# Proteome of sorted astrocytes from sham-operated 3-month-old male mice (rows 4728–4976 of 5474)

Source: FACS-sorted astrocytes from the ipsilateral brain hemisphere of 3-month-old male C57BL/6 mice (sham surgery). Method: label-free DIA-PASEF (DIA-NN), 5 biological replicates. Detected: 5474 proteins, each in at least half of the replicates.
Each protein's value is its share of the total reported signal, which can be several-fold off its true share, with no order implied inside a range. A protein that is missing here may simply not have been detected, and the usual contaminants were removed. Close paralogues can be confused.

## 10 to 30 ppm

| Gene | Name |
| --- | --- |
| Abcd4 | Lysosomal cobalamin transporter ABCD4 |
| Ablim2 | Actin-binding LIM protein 2 |
| Afap1l2 | Actin filament-associated protein 1-like 2 |
| Aff4 | AF4/FMR2 family member 4 |
| Agap3 | Arf-GAP with GTPase, ANK repeat and PH domain-containing protein 3 |
| Ak8 | Adenylate kinase 8 |
| Anapc16 | Anaphase-promoting complex subunit 16 |
| Antkmt | Adenine nucleotide translocase lysine N-methyltransferase |
| Armt1 | Damage-control phosphatase ARMT1 |
| Atf2 | Cyclic AMP-dependent transcription factor ATF-2 |
| Atl1 | Atlastin-1 |
| Atp2b3 | Calcium-transporting ATPase |
| Bag2 | BAG family molecular chaperone regulator 2 |
| Bbs1 | BBSome complex member BBS1 |
| Bccip | BRCA2 and CDKN1A-interacting protein |
| Bco2 | Carotenoid-cleaving dioxygenase, mitochondrial |
| Brcc3 | Lys-63-specific deubiquitinase BRCC36 |
| Brd10 | Bromodomain containing 10 |
| Brd8 | Bromodomain-containing protein 8 |
| Bud31 | Protein BUD31 homolog |
| Bysl | Bystin |
| C1galt1c1 | C1GALT1-specific chaperone 1 |
| C9orf72 | Guanine nucleotide exchange factor C9orf72 homolog |
| Cactin | Splicing factor Cactin |
| Camkk1 | Calcium/calmodulin-dependent protein kinase kinase 1 |
| Camsap1 | Calmodulin-regulated spectrin-associated protein 1 |
| Ccdc40 | Coiled-coil domain-containing protein 40 |
| Ccdc97 | Coiled-coil domain-containing protein 97 |
| Cd63 | CD63 antigen |
| Cdc123 | Translation initiation factor eIF2 assembly protein |
| Cdk16 | Cyclin-dependent kinase 16 |
| Cdk7 | Cyclin-dependent kinase 7 |
| Cdk8 | Cyclin-dependent kinase 8 |
| Cetn4 | Centrin-4 |
| Cfap300 | Cilia- and flagella-associated protein 300 |
| Cfap410 | Cilia- and flagella-associated protein 410 |
| Cgnl1 | Cingulin-like protein 1 |
| Chmp6 | Charged multivesicular body protein 6 |
| Clcn3 | H(+)/Cl(-) exchange transporter 3 |
| Cldn11 | Claudin-11 |
| Clip4 | CAP-Gly domain-containing linker protein 4 |
| Clock | Circadian locomoter output cycles protein kaput |
| Cnot10 | CCR4-NOT transcription complex subunit 10 |
| Cnot8 | CCR4-NOT transcription complex subunit 8 |
| Cntrl | Centriolin |
| COA4 | Cytochrome c oxidase assembly factor 4 homolog, mitochondrial |
| Copz2 | Coatomer subunit zeta-2 |
| Csgalnact1 | Chondroitin sulfate N-acetylgalactosaminyltransferase 1 |
| Csnk1a1 | Casein kinase I isoform alpha |
| Ctnna3 | Catenin alpha-3 |
| Ctps2 | CTP synthase 2 |
| Cxxc5 | CXXC-type zinc finger protein 5 |
| Cybc1 | Cytochrome b-245 chaperone 1 |
| Cyp4f15 | Cyp4f15 protein |
| Dclk2 | Serine/threonine-protein kinase DCLK2 |
| Ddx41 | Probable ATP-dependent RNA helicase DDX41 |
| Dhx29 | ATP-dependent RNA helicase DHX29 |
| Diaph1 | Protein diaphanous homolog 1 |
| Dnajc1 | DnaJ homolog subfamily C member 1 |
| Dnali1 | Axonemal dynein light intermediate polypeptide 1 |
| Dok7 | Protein Dok-7 |
| Dysf | Dysferlin |
| Efcab2 | Dynein regulatory complex protein 8 |
| Elp3 | Elongator complex protein 3 |
| Entpd6 | Ectonucleoside triphosphate diphosphohydrolase 6 |
| Ercc1 | DNA excision repair protein ERCC-1 |
| Evi2a | Protein EVI2A |
| Exoc2 | Exocyst complex component 2 |
| F11r | Junctional adhesion molecule A |
| Fam168a | Protein FAM168A |
| Fam184a | Family with sequence similarity 184, member A |
| Fam50a | Protein FAM50A |
| Farp2 | FERM, ARHGEF and pleckstrin domain-containing protein 2 |
| Fbxo22 | F-box only protein 22 |
| Fcgbp | Mucin-2 |
| Fgd6 | FYVE, RhoGEF and PH domain-containing protein 6 |
| Frg1 | Protein FRG1 |
| Gabbr2 | Gamma-aminobutyric acid type B receptor subunit 2 |
| Galnt2 | Polypeptide N-acetylgalactosaminyltransferase 2 |
| Ggt7 | Glutathione hydrolase 7 |
| Gna12 | Guanine nucleotide-binding protein subunit alpha-12 |
| Gnaz | Guanine nucleotide-binding protein G(z) subunit alpha |
| Gnl3l | Guanine nucleotide-binding protein-like 3-like protein |
| Gpcpd1 | Glycerophosphocholine phosphodiesterase GPCPD1 |
| Gramd2b | GRAM domain-containing protein 2B |
| Grk2 | Beta-adrenergic receptor kinase 1 |
| Gsk3a | Glycogen synthase kinase-3 alpha |
| H6pd | GDH/6PGL endoplasmic bifunctional protein |
| Hax1 | HCLS1-associated protein X-1 |
| Hba-a1 | Alpha globin 1 |
| Hdac5 | Histone deacetylase 5 |
| Hectd3 | E3 ubiquitin-protein ligase HECTD3 |
| Ikbip | Inhibitor of nuclear factor kappa-B kinase-interacting protein |
| Inpp5a | Inositol polyphosphate-5-phosphatase A |
| Ints1 | Integrator complex subunit 1 |
| Ints6 | Integrator complex subunit 6 |
| Ints9 | Integrator complex subunit 9 |
| Itga3 | Integrin alpha-3 |
| Itprid2 | Protein ITPRID2 |
| Kank1 | KN motif and ankyrin repeat domains 1 |
| Kctd1 | BTB/POZ domain-containing protein KCTD1 |
| Klf13 | Krueppel-like factor 13 |
| Klhl4 | Kelch-like 4 |
| Ksr1 | Kinase suppressor of Ras 1 |
| L3hypdh | Trans-L-3-hydroxyproline dehydratase |
| Larp7 | La-related protein 7 |
| Ldb3 | LIM domain-binding protein 3 |
| Lin52 | Protein lin-52 homolog |
| Lpo | Lactoperoxidase |
| Lrch3 | DISP complex protein LRCH3 |
| Lrig1 | Leucine-rich repeats and immunoglobulin-like domains protein 1 |
| Lrsam1 | E3 ubiquitin-protein ligase LRSAM1 |
| Lsg1 | Large subunit GTPase 1 homolog |
| Mad2l1bp | MAD2L1-binding protein |
| Mafg | Transcription factor MafG |
| Magi1 | Membrane-associated guanylate kinase, WW and PDZ domain-containing protein 1 |
| Mcl1 | Induced myeloid leukemia cell differentiation protein Mcl-1 homolog |
| Mcm7 | DNA replication licensing factor MCM7 |
| Med16 | Mediator of RNA polymerase II transcription subunit 16 |
| Med18 | Mediator of RNA polymerase II transcription subunit 18 |
| Mfap3l | Microfibrillar-associated protein 3-like |
| Mgat2 | Alpha-1,6-mannosyl-glycoprotein 2-beta-N-acetylglucosaminyltransferase |
| Mgrn1 | E3 ubiquitin-protein ligase MGRN1 |
| Mia | Melanoma-derived growth regulatory protein |
| Mns1 | Meiosis-specific nuclear structural protein 1 |
| Mrpl16 | Large ribosomal subunit protein uL16m |
| Msl2 | E3 ubiquitin-protein ligase MSL2 |
| Mtif2 | Translation initiation factor IF-2, mitochondrial |
| Mtif3 | Translation initiation factor IF-3, mitochondrial |
| Mtnd1 | NADH-ubiquinone oxidoreductase chain 1 |
| Mtnd5 | NADH-ubiquinone oxidoreductase chain 5 |
| N4bp2l2 | NEDD4-binding protein 2-like 2 |
| Naa25 | N-alpha-acetyltransferase 25, NatB auxiliary subunit |
| Nemf | Ribosome quality control complex subunit NEMF |
| Nfyb | Nuclear transcription factor Y subunit beta |
| Nme5 | Nucleoside diphosphate kinase homolog 5 |
| Nmt2 | Glycylpeptide N-tetradecanoyltransferase 2 |
| Nol11 | Nucleolar protein 11 |
| Nol9 | Polynucleotide 5'-hydroxyl-kinase NOL9 |
| Nr2e1 | Nuclear receptor subfamily 2 group E member 1 |
| Nsmce1 | Non-structural maintenance of chromosomes element 1 homolog |
| Nub1 | NEDD8 ultimate buster 1 |
| Ogfod1 | Prolyl 3-hydroxylase OGFOD1 |
| Otud4 | OTU domain-containing protein 4 |
| Pcbd1 | Pterin-4-alpha-carbinolamine dehydratase |
| Pcdh10 | Protocadherin 10 |
| Pcdhga4 | Protocadherin gamma-A4 |
| Pecr | Peroxisomal trans-2-enoyl-CoA reductase |
| Peli2 | E3 ubiquitin-protein ligase pellino homolog 2 |
| Pgap4 | GPI-N-acetylgalactosamine transferase PGAP4 |
| Phactr4 | Phosphatase and actin regulator 4 |
| Phf21a | PHD finger protein 21A |
| Pibf1 | Progesterone immunomodulatory binding factor 1 |
| Pik3c2a | Phosphatidylinositol 4-phosphate 3-kinase C2 domain-containing subunit alpha |
| Pik3r4 | Phosphoinositide 3-kinase regulatory subunit 4 |
| Plcb4 | 1-phosphatidylinositol 4,5-bisphosphate phosphodiesterase |
| Poglut2 | Protein O-glucosyltransferase 2 |
| Ppat | Amidophosphoribosyltransferase |
| Ppcdc | Phosphopantothenoylcysteine decarboxylase |
| Prdm16 | Histone-lysine N-methyltransferase PRDM16 |
| Prkcd | Protein kinase C delta type |
| Prkcg | Protein kinase C gamma type |
| Prkdc | DNA-dependent protein kinase catalytic subunit |
| Prom1 | Prominin-1 |
| Prpf38a | Pre-mRNA-splicing factor 38A |
| Ptk7 | Inactive tyrosine-protein kinase 7 |
| Pycard | Apoptosis-associated speck-like protein containing a CARD |
| Q9CYS6 | Uncharacterized protein C2orf72 homolog |
| Qtrt1 | Queuine tRNA-ribosyltransferase catalytic subunit 1 |
| Rab2b | Ras-related protein Rab-2B |
| Rab3gap1 | Rab3 GTPase-activating protein catalytic subunit |
| Rars2 | Probable arginine--tRNA ligase, mitochondrial |
| Rbpj | Recombining binding protein suppressor of hairless |
| Rbx1 | E3 ubiquitin-protein ligase RBX1 |
| Rcan1 | Calcipressin-1 |
| Retreg2 | Reticulophagy regulator 2 |
| Rfc5 | Replication factor C subunit 5 |
| Rfx1 | MHC class II regulatory factor RFX1 |
| Rhpn2 | Rhophilin-2 |
| Riox2 | Ribosomal oxygenase 2 |
| Rmc1 | Regulator of MON1-CCZ1 complex |
| Rnf213 | E3 ubiquitin-protein ligase RNF213 |
| Rngtt | mRNA-capping enzyme |
| Rpp14 | Hydroxyacyl-thioester dehydratase type 2 |
| Rps6ka1 | Ribosomal protein S6 kinase alpha-1 |
| Rptor | Regulatory-associated protein of mTOR |
| Rras2 | Ras-related protein R-Ras2 |
| Rrp12 | RRP12-like protein |
| Rtl8b | CAAX box 1 homolog A (Human) |
| Sap30bp | SAP30-binding protein |
| Scaper | S phase cyclin A-associated protein in the ER |
| Scn2b | Sodium channel regulatory subunit beta-2 |
| Scx | Basic helix-loop-helix transcription factor scleraxis |
| Sec14l1 | SEC14-like protein 1 |
| Sema7a | Semaphorin-7A |
| Sfrp1 | Secreted frizzled-related protein 1 |
| Sh2b1 | SH2B adapter protein 1 |
| Sike1 | Suppressor of IKBKE 1 |
| Sipa1 | Signal-induced proliferation-associated protein 1 |
| Ski | Ski oncogene |
| Skic3 | Superkiller complex protein 3 |
| Slc25a46 | Mitochondrial outer membrane protein SLC25A46 |
| Slc44a1 | Choline transporter-like protein 1 |
| Slitrk2 | SLIT and NTRK-like protein 2 |
| Smpdl3b | Acid sphingomyelinase-like phosphodiesterase 3b |
| Sox2 | Transcription factor SOX-2 |
| Sp2 | Transcription factor Sp2 |
| Spcs1 | Signal peptidase complex subunit 1 |
| Sppl2a | Signal peptide peptidase-like 2A |
| Sptlc1 | Serine palmitoyltransferase 1 |
| Stard3nl | STARD3 N-terminal-like protein |
| Stk38l | Serine/threonine-protein kinase 38-like |
| Strbp | Spermatid perinuclear RNA-binding protein |
| Stx16 | Syntaxin-16 |
| Sugp2 | SURP and G-patch domain-containing protein 2 |
| Synrg | Synergin gamma |
| Syt2 | Synaptotagmin-2 |
| Tada1 | Transcriptional adapter 1 |
| Tada3 | Transcriptional adapter 3 |
| Tbc1d10a | TBC1 domain family member 10A |
| Tfdp1 | Transcription factor Dp-1 |
| Tm7sf2 | Delta(14)-sterol reductase TM7SF2 |
| Tmbim6 | Bax inhibitor 1 |
| Tnrc6a | Trinucleotide repeat-containing gene 6A protein |
| Tpcn1 | Two pore calcium channel protein 1 |
| Tpst1 | Protein-tyrosine sulfotransferase 1 |
| Trappc5 | Trafficking protein particle complex subunit 5 |
| Trim12a | Tripartite motif-containing protein 12A |
| Trim24 | Transcription intermediary factor 1-alpha |
| Trmt61a | tRNA (adenine(58)-N(1))-methyltransferase catalytic subunit TRMT61A |
| Tsc1 | Hamartin |
| Tsr2 | Pre-rRNA-processing protein TSR2 homolog |
| Ttc21a | Tetratricopeptide repeat protein 21A |
| Ttc4 | Tetratricopeptide repeat protein 4 |
| Txlng | Gamma-taxilin |
| Ube2q1 | Ubiquitin-conjugating enzyme E2 Q1 |
| Usp54 | Ubiquitin carboxyl-terminal hydrolase 54 |
| Vps35l | VPS35 endosomal protein-sorting factor-like |
| Vps37a | Vacuolar protein sorting-associated protein 37A |
| Vps37b | Vacuolar protein sorting-associated protein 37B |
| Wdr19 | WD repeat-containing protein 19 |
| Ythdf1 | YTH domain-containing family protein 1 |
| Zc3h11a | Zinc finger CCCH domain-containing protein 11A |
| Zfand6 | AN1-type zinc finger protein 6 |
| Zfhx3 | Zinc finger homeobox protein 3 |
| Zmym4 | Zinc finger MYM-type protein 4 |
| Znf536 | Zinc finger protein 536 |
| Zw10 | Centromere/kinetochore protein zw10 homolog |
| Zyg11b | Protein zyg-11 homolog B |